At3g28220 (AT3g28220/T19D11_3), Arabidopsis thaliana

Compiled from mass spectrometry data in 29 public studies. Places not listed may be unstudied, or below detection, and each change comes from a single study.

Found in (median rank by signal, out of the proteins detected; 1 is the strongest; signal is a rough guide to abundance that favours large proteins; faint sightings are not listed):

  leaf epidermis; #550 of 3700 (1 study)
  leaf epidermis (Arabidopsis thaliana with Fusarium graminearum); #640 of 3600 (1 study)
  rosette; #1100 of 4600 (2 studies, 660 to 1600)
  seedling; #1700 of 4800 (4 studies, 1100 to 3000)
  leaf; #1400 of 2800 (7 studies, 370 to 2300)
  whole plant; #1900 of 4600 (3 studies, 600 to 3600)
  shoot; #2100 of 3700 (3 studies, 1200 to 2300)

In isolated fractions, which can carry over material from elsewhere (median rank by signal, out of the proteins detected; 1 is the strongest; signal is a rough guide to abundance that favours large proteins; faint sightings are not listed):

  leaf, soluble fraction; #110 of 790 (1 study)
  leaf, cell wall; #370 of 2300 (1 study)
  chloroplasts; #630 of 3700 (1 study)

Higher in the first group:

  low phosphate with jasmonic acid vs control medium, in chromatin-enriched fraction of 5-day-old etiolated Arabidopsis thaliana Col-0 seedling shoots: quantified only in WT low Pi+JA (n=3)
  hypk-3 mutant vs wild type, in leaves of Arabidopsis thaliana plants: 1.5x (n=3)
  pNHP2 line vs wild type, in leaves of 28-day-old Arabidopsis thaliana plants: 1.5x (n=3)
  Cvi-0 vs Col-0, imbibed seeds, polysomal fraction, in seeds of Arabidopsis thaliana accession Cvi-0 vs seeds of Arabidopsis thaliana accession Col-0: 3.8x (n=3)
  72 h white light vs 0 h (etiolated), in whole seedlings of Arabidopsis thaliana Col-0 grown 3 days in the dark: 2.8x (n=3)
  96 h white light vs 0 h (etiolated), in whole seedlings of Arabidopsis thaliana Col-0 grown 3 days in the dark: 6.4x (n=3)
  150 mM NaCl for 2 days vs untreated, in Col-0, in seedlings of Arabidopsis thaliana Col-0: 13x (n=3)
  150 mM NaCl for 2 days vs untreated, in bes1-D, in seedlings of Arabidopsis thaliana bes1-D mutant: 34x (n=3)
  snap33-1 mutant vs wild type, in 12-day-old Arabidopsis thaliana seedlings: 73x (n=3)

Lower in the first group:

  amiNAA10 knockdown vs wild type, in leaves of Arabidopsis thaliana: 5.1x (n=3)
  gun1-101 clpc1 double mutant (20 days) vs wild type (11 days), in seedlings of Arabidopsis thaliana Col-0: 2.1x (n=3)

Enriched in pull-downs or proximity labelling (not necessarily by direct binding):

  K48-linked tetraubiquitin pull-down vs monoubiquitin, in pull-downs from leaves of four-week-old Arabidopsis thaliana plants 24 h after inoculation with Pseudomonas syringae pv. maculicola ES4326: 2.3x (n=3)
  M1-linked tetraubiquitin pull-down vs monoubiquitin, in pull-downs from leaves of four-week-old Arabidopsis thaliana plants 24 h after inoculation with Pseudomonas syringae pv. maculicola ES4326: 4.3x (n=3)